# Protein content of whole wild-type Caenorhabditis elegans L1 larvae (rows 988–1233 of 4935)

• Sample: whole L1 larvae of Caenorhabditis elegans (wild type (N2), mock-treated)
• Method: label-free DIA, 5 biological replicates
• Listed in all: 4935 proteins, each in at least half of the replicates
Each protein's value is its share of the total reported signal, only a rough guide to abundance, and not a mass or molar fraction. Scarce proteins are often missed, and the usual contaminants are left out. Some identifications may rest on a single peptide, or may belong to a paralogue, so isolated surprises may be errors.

• hpo-31 (CCA tRNA nucleotidyltransferase 1, mitochondrial): 170 ppm
• wago-10 (Piwi-like protein): 170 ppm
• W09H1.3 (Transthyretin-like family protein): 170 ppm
• F55G1.5 (SLC (SoLute Carrier) homolog): 170 ppm
• msra-1 (Methionine Sulfoxide Reductase A): 170 ppm
• C33F10.14 (Protein HTATIP2): 170 ppm
• ZK228.4 (N-acetyltransferase domain-containing protein): 170 ppm
• T22B11.4 (Protein kinase domain-containing protein): 170 ppm
• hmg-12 (High mobility group protein hmg-12): 170 ppm
• ubr-4 (UBR E3 ubiquitin ligase homolog): 160 ppm
• Y25C1A.13 (Delta(3,5)-Delta(2,4)-dienoyl-CoA isomerase, mitochondrial): 160 ppm
• Y45G12B.3 (L-2-hydroxyglutarate dehydrogenase, mitochondrial): 160 ppm
• npp-7 (Nuclear Pore complex Protein): 160 ppm
• tmem-131 (Transmembrane protein 131 homolog): 160 ppm
• Y69A2AR.16 (Exportin-4): 160 ppm
• inx-15 (Innexin): 160 ppm
• W05B5.1 (Uncharacterized protein): 160 ppm
• F39H12.3 (RIIa domain-containing protein): 160 ppm
• hsp-12.1 (Heat Shock Protein): 160 ppm
• dpf-4 (Dipeptidyl Peptidase Four (IV) family): 160 ppm
• ykt-6 (YKT6 (Yeast v-SNARE) homolog): 160 ppm
• dpf-5 (Dipeptidyl Peptidase Four (IV) family): 160 ppm
• ent-2 (Equilibrative Nucleoside Transporter): 160 ppm
• nlp-26 (Neuropeptide-Like Protein): 160 ppm
• cfim-1 (Cleavage Factor IM (CFIm) homolog): 160 ppm
• mrps-6 (Mitochondrial Ribosomal Protein, Small): 160 ppm
• lntl-1 (LIN-24 (Twenty-four) Like): 160 ppm
• F44E7.9 (Rab5-interacting protein): 160 ppm
• marg-1 (Pharyngeal MARGginal cell marker): 160 ppm
• rbd-1 (RBD (RNA binding domain) protein): 160 ppm
• Y50D4B.3 (PAW domain-containing protein Y50D4B.3): 160 ppm
• Y32H12A.2 (THO complex subunit 5): 160 ppm
• argk-1 (ARGinine Kinase): 160 ppm
• puf-9 (PUF (Pumilio/FBF) domain-containing): 160 ppm
• F17A9.4 (NADH:flavin oxidoreductase/NADH oxidase N-terminal domain-containing protein): 160 ppm
• cas-1 (Adenylyl cyclase-associated protein): 160 ppm
• Y54H5A.1 (Glutamate-rich WD repeat-containing protein 1): 160 ppm
• dpf-3 (Dipeptidyl Peptidase Four (IV) family): 160 ppm
• hxk-2 (Phosphotransferase): 160 ppm
• dpm-1 (Dolichol Phosphate Mannosyltransferase): 160 ppm
• cah-4 (Carbonic AnHydrase): 160 ppm
• T23G7.3 (G-patch domain-containing protein): 160 ppm
• dyci-1 (DYnein Chain, light Intermediate): 160 ppm
• F53B3.6 (RNA-binding protein 6): 160 ppm
• pqn-27 (Prion-like-(Q/N-rich)-domain-bearing protein): 160 ppm
• F25H2.4 (MPN domain-containing protein): 160 ppm
• sftb-2 (Splicing Factor ThreeB (3b) Subunit homolog): 160 ppm
• acly-2 (ATP-citrate synthase): 160 ppm
• C48B6.10 (Small integral membrane protein 15): 160 ppm
• stl-1 (Stomatin-like protein stl-1): 160 ppm
• acox-3 (Acyl-coenzyme A oxidase acox-3): 160 ppm
• obr-4 (Oxysterol-binding protein): 160 ppm
• T14B4.2 (28S ribosomal protein S18c, mitochondrial): 160 ppm
• C44C10.9 (Microtubule-associated protein Jupiter): 160 ppm
• cpt-1 (Carnitine Palmitoyl Transferase): 160 ppm
• acs-17 (Fatty Acid CoA Synthetase family): 160 ppm
• lgc-34 (Ligand-Gated ion Channel): 160 ppm
• K04C2.2 (DNA polymerase V): 160 ppm
• npp-11 (Nuclear Pore complex Protein): 160 ppm
• T23G11.7 (Vacuolar protein sorting-associated protein VTA1 homolog): 160 ppm
• cnb-1 (Protein phosphatase 2B regulatory subunit cnb-1): 160 ppm
• Y53C12B.1 (U3 small nucleolar RNA-associated protein 13 C-terminal domain-containing protein): 160 ppm
• dnj-11 (DNaJ domain (Prokaryotic heat shock protein)): 160 ppm
• C24B9.3 (VWFA domain-containing protein): 160 ppm
• alg-2 (Protein argonaute): 160 ppm
• Y69A2AR.3 (NADH dehydrogenase [ubiquinone] flavoprotein 3, mitochondrial): 160 ppm
• eif-2bdelta (Eukaryotic Initiation Factor): 160 ppm
• Y37E11B.5 (tRNA-dihydrouridine(47) synthase): 150 ppm
• D1022.4 (Dienelactone hydrolase domain-containing protein): 150 ppm
• F02C12.2 (DeHydrogenases, Short chain): 150 ppm
• rfc-3 (RFC (DNA replication factor) family): 150 ppm
• eif-3.I (Eukaryotic translation initiation factor 3 subunit I): 150 ppm
• CD4.3 (Small ribosomal subunit protein uS10 domain-containing protein): 150 ppm
• npp-6 (Nuclear Pore complex Protein): 150 ppm
• lin-24 (Immunoglobulin E-set): 150 ppm
• pud-4 (Protein Up-regulated in Daf-2(Gf)): 150 ppm
• ugt-23 (UDP-glucuronosyltransferase): 150 ppm
• dgn-1 (DystroGlycaN): 150 ppm
• rsu-1 (Ras SUppressor homolog): 150 ppm
• prp-21 (Pre-RNA processing 21): 150 ppm
• rpa-2 (Replication Protein A homolog): 150 ppm
• mrck-1 (Serine/threonine-protein kinase mrck-1): 150 ppm
• mca-1 (Plasma membrane calcium-transporting ATPase mca-1): 150 ppm
• mrps-18b (Mitochondrial Ribosomal Protein, Small): 150 ppm
• sorb-1 (Sorbin and SH3 domain-containing protein 1 homolog): 150 ppm
• T20G5.9 (Partner of Y14 and mago): 150 ppm
• T26E3.4 (RWD domain-containing protein): 150 ppm
• C17C3.1 (Palmitoyl-CoA hydrolase): 150 ppm
• cfim-2 (Cleavage Factor IM (CFIm) homolog): 150 ppm
• mlp-1 (MLP/CRP family (Muscle LIM Protein/Cysteine-rich Protein)): 150 ppm
• pqbp-1.1 (PQBP1 (Polyglutamine tract-binding neurodegeneration protein) homolog): 150 ppm
• zig-9 (2 (Zwei) IG domain protein): 150 ppm
• Y51H4A.15 (Pre-rRNA-processing protein TSR2 homolog): 150 ppm
• T27A8.3 (Putative uncharacterized protein T27A8.3): 150 ppm
• hum-4 (Heavy chain, Unconventional Myosin): 150 ppm
• ddx-19 (DEAD boX helicase homolog): 150 ppm
• Y10G11A.1 (5'-nucleotidase): 150 ppm
• T09A12.5 (Stress-associated endoplasmic reticulum protein): 150 ppm
• cdr-6 (CaDmium Responsive): 150 ppm
• unc-73 (Guanine nucleotide exchange factor UNC-73A): 150 ppm
• cysl-4 (Cysteine synthase): 150 ppm
• ucr-2.3 (Ubiquinol-Cytochrome c oxidoReductase complex): 150 ppm
• ncx-3 (Na/Ca eXchangers): 150 ppm
• F17C8.9 (Aspartate dehydrogenase domain-containing protein): 150 ppm
• T10G3.3 (Abnormal cell migration protein 18-like fibronectin type I domain-containing protein): 150 ppm
• Y82E9BR.16 (Major facilitator superfamily (MFS) profile domain-containing protein): 150 ppm
• T19B10.2 (DUF19 domain-containing protein): 150 ppm
• Y94H6A.10 (Ulp1 protease family, C-terminal catalytic domain containing protein): 150 ppm
• gcsh-1 (Glycine cleavage system H protein): 150 ppm
• pqn-24 (Prion-like-(Q/N-rich)-domain-bearing protein): 150 ppm
• vps-36 (Related to yeast Vacuolar Protein Sorting factor): 150 ppm
• suox-1 (SUlfite OXidase): 150 ppm
• Y56A3A.7 (Homeobox protein cut-like): 150 ppm
• did-2 (Doa4-Independent Degradation, homologous to yeast Did2): 150 ppm
• ech-7 (Enoyl-CoA Hydratase): 150 ppm
• R186.8 (39S ribosomal protein L33, mitochondrial): 150 ppm
• par-1 (Serine/threonine-protein kinase par-1): 150 ppm
• scpl-4 (Mitochondrial import inner membrane translocase subunit TIM50): 150 ppm
• pabp-2 (PolyA Binding Protein (Nuclear)): 150 ppm
• F20D1.9 (Mitochondrial glutamate carrier 1): 150 ppm
• ncam-1 (Immunoglobulin domain-containing protein F02G3.1): 150 ppm
• aly-2 (Ref/ALY RNA export adaptor family): 150 ppm
• Y48G10A.1 (S-formylglutathione hydrolase): 150 ppm
• pdcd-2 (PDCD (Mammalian ProgrammeD Cell Death protein) homolog): 150 ppm
• asd-2 (RNA-binding protein asd-2): 150 ppm
• Y71H2AM.20 (Serine/threonine-protein phosphatase 2A activator): 150 ppm
• cisd-3.1 (CDGSH Iron Sulfur Domain protein homolog): 150 ppm
• tatn-1 (Tyrosine aminotransferase): 150 ppm
• mrpl-50 (Mitochondrial Ribosomal Protein, Large): 140 ppm
• K06A9.1 (VWFA domain-containing protein): 140 ppm
• ain-2 (ALG-1 INteracting protein): 140 ppm
• H34I24.2 (CUB domain-containing protein): 140 ppm
• F40F8.1 (UMP-CMP kinase 2): 140 ppm
• apa-2 (AdaPtin, Alpha chain (Clathrin associated complex)): 140 ppm
• mca-2 (Calcium-transporting ATPase): 140 ppm
• plrg-1 (PLeiotropic ReGulator (Vertebrate) homolog): 140 ppm
• mrpl-47 (Mitochondrial Ribosomal Protein, Large): 140 ppm
• T03G6.3 (Ectonucleotide pyrophosphatase/phosphodiesterase family member 6): 140 ppm
• vps-32.1 (Related to yeast Vacuolar Protein Sorting factor): 140 ppm
• acs-22 (Fatty Acid CoA Synthetase family): 140 ppm
• dnj-7 (DNaJ domain (Prokaryotic heat shock protein)): 140 ppm
• gsa-1 (G protein, Subunit Alpha): 140 ppm
• Y116A8C.27 (ATP synthase mitochondrial F1 complex assembly factor 2): 140 ppm
• C55A6.4 (DeHydrogenases, Short chain): 140 ppm
• Y82E9BR.14 (Glycolipid transfer protein domain-containing protein): 140 ppm
• cpf-2 (Cleavage and Polyadenylation Factor): 140 ppm
• yop-1 (Receptor expression-enhancing protein): 140 ppm
• R13H4.2 (Uncharacterized protein): 140 ppm
• T08G11.1 (Vacuolar protein sorting-associated protein 13): 140 ppm
• fat-2 (Delta(12) fatty acid desaturase fat-2): 140 ppm
• B0035.1 (BED-type domain-containing protein): 140 ppm
• mrpl-55 (Mitochondrial Ribosomal Protein, Large): 140 ppm
• col-149 (COLlagen): 140 ppm
• far-3 (Fatty Acid/Retinol binding protein): 140 ppm
• ccr-4 (CCR (Yeast CCR4/NOT complex component) homolog): 140 ppm
• C14C10.5 (Proteasome activator complex subunit 4): 140 ppm
• arrd-14 (ARRestin Domain protein): 140 ppm
• F23B12.1 (Serine/threonine-protein phosphatase): 140 ppm
• dnc-1 (DyNactin Complex component): 140 ppm
• sut-2 (Zinc finger CCCH domain-containing protein 14): 140 ppm
• Y7A5A.1 (Delta(24)-sterol reductase): 140 ppm
• lpl-1 (LiPoate Ligase): 140 ppm
• K07C5.2 (NADP-dependent oxidoreductase domain-containing protein): 140 ppm
• nsy-4 (Neuronal SYmmetry): 140 ppm
• rpb-7 (RNA Polymerase II (B) subunit): 140 ppm
• dhs-19 (DeHydrogenases, Short chain): 140 ppm
• ilys-5 (Invertebrate LYSozyme): 140 ppm
• Y71G12B.10 (hydroxymethylglutaryl-CoA lyase): 140 ppm
• npp-13 (Nuclear pore protein): 140 ppm
• dnj-30 (DNaJ domain (Prokaryotic heat shock protein)): 140 ppm
• ZK742.4 (NADH:flavin oxidoreductase/NADH oxidase N-terminal domain-containing protein): 140 ppm
• fmo-2 (Flavin-containing monooxygenase): 140 ppm
• C32H11.4 (CUB-like domain-containing protein): 140 ppm
• slc-36.2 (SLC (SoLute Carrier) homolog): 140 ppm
• dap-3 (Mammalian cell Death Associated Protein related): 140 ppm
• swsn-3 (SWI/SNF nucleosome remodeling complex component): 140 ppm
• R148.3 (DUF4476 domain-containing protein): 140 ppm
• acsd-1 (2-amino-3-carboxymuconate-6-semialdehyde decarboxylase): 140 ppm
• unc-25 (Glutamate decarboxylase): 140 ppm
• pinn-4 (Peptidyl-prolyl cis-trans isomerase): 140 ppm
• mrpl-46 (Mitochondrial Ribosomal Protein, Large): 140 ppm
• fard-1 (Fatty acyl-CoA reductase): 140 ppm
• C26B9.5 (Serine protease K12H4.7): 140 ppm
• C11H1.9 (CRAL-TRIO domain-containing protein): 140 ppm
• T13H5.4 (Matrin-type domain-containing protein): 140 ppm
• W01F3.2 (Uncharacterized protein): 140 ppm
• asns-2 (Asparagine synthetase): 140 ppm
• repo-1 (REversed POlarity in early embryos): 140 ppm
• C35A5.8 (Exportin-7): 140 ppm
• F38A1.8 (SRP54-type proteins GTP-binding domain-containing protein): 140 ppm
• dao-3 (Dauer or Aging adult Overexpression): 140 ppm
• T01D1.3 (BPTI/Kunitz inhibitor domain-containing protein): 140 ppm
• zig-12 (2 (Zwei) IG domain protein): 140 ppm
• pptr-1 (Serine/threonine-protein phosphatase 2A regulatory subunit pptr-1): 140 ppm
• pmp-5 (Peroxisomal Membrane Protein related): 140 ppm
• unc-1 (Protein unc-1): 130 ppm
• F13G3.10 (Nascent polypeptide-associated complex subunit alpha-like UBA domain-containing protein): 130 ppm
• W08F4.3 (Sigma non-opioid intracellular receptor 1): 130 ppm
• bas-1 (Biogenic Amine Synthesis related): 130 ppm
• cuc-1 (CU (Copper) Chaperonin): 130 ppm
• cls-2 (Protein CLASP-2): 130 ppm
• ZC262.7 (Kinesin motor domain-containing protein): 130 ppm
• cec-5 (C.Elegans Chromodomain protein): 130 ppm
• ife-1 (Eukaryotic translation initiation factor 4E-1): 130 ppm
• dab-1 (DAB (Drosophila disabled) homolog): 130 ppm
• ppk-2 (PIP Kinase): 130 ppm
• sdz-8 (SKN-1 Dependent Zygotic transcript): 130 ppm
• F19B6.1 (Uridine kinase): 130 ppm
• tiar-2 (TIA-1/TIAL RNA binding protein homolog): 130 ppm
• tsp-8 (Tetraspanin): 130 ppm
• pdxk-1 (Putative pyridoxal kinase): 130 ppm
• F55G11.4 (CUB-like domain-containing protein): 130 ppm
• C30F12.5 (AbLIM_anchor domain-containing protein): 130 ppm
• cyn-15 (CYclophyliN): 130 ppm
• ran-5 (Associated with RAN (Nuclear import/export) function): 130 ppm
• ZK1128.7 (SHSP domain-containing protein): 130 ppm
• ZK1055.7 (Protein F37C4.5): 130 ppm
• gyg-2 (GlYcoGenin like): 130 ppm
• hda-1 (Histone deacetylase 1): 130 ppm
• arx-7 (Actin-related protein 2/3 complex subunit 5): 130 ppm
• R05A10.1 (Uncharacterized protein): 130 ppm
• nemp-1 (Nuclear envelope integral membrane protein): 130 ppm
• lec-11 (Galectin): 130 ppm
• fnta-1 (FarNesylTransferase, Alpha subunit): 130 ppm
• unc-96 (CRE-UNC-96 protein): 130 ppm
• K09A9.6 (Aspartyl/asparaginy/proline hydroxylase domain-containing protein): 130 ppm
• Y73E7A.1 (Coiled-coil domain-containing protein): 130 ppm
• C34E10.10 (rRNA-processing protein UTP23 homolog): 130 ppm
• F32D8.5 (Transmembrane protein 70 homolog, mitochondrial): 130 ppm
• cav-1 (Caveolin-1): 130 ppm
• F56D5.3 (NADH:flavin oxidoreductase/NADH oxidase N-terminal domain-containing protein): 130 ppm
• oig-3 (One IG domain): 130 ppm
• acin-1 (ACINus (Mammalian Apoptotic Chromatin condensation Inducer in the Nucleus) homolog): 130 ppm
• C53H9.3 (30S ribosomal protein S18): 130 ppm
• rpl-37.2 (Large ribosomal subunit protein eL37): 130 ppm
• mcm-3 (DNA helicase): 130 ppm
• pbo-1 (EF-hand domain-containing protein): 130 ppm
• ubxn-2 (UBX domain-containing protein 2): 130 ppm
• prp-17 (Yeast PRP (Splicing factor) related): 130 ppm
• comt-3 (Catechol-O-MethylTransferase family): 130 ppm
• sto-4/mec-2 (Stomatin-4): 130 ppm
• C18B2.4 (GRAM domain-containing protein): 130 ppm
• stc-1 (STCH (Truncated HSP) family): 130 ppm
• Y55F3AR.2 (Thioredoxin domain-containing protein): 130 ppm
• jmjd-5 (JuMonJi (Transcription factor) Domain protein): 130 ppm
• W04D2.6 (RRM domain-containing protein): 130 ppm